Title: Equus caballus PPP2R5E Serine/threonine-protein phosphatase 2A 56 kDa regulatory subunit [ENSECAP00000009175]

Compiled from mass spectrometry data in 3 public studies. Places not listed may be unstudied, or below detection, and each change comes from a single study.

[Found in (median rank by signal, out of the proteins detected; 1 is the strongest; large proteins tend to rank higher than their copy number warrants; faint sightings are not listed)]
myofibroblasts [rank 1300 of 3200 (1 study)]
right atrium [rank 2200 of 4800 (1 study)]
left atrium [rank 2400 of 4500 (1 study)]
superficial digital flexor tendon [rank 2500 of 4600 (1 study)]
deep digital flexor tendon [rank 2400 of 3900 (1 study)]
left ventricle [rank 2600 of 4500 (1 study)]
right ventricle [rank 2600 of 4600 (1 study)]
common digital extensor tendon [rank 2400 of 3800 (1 study)]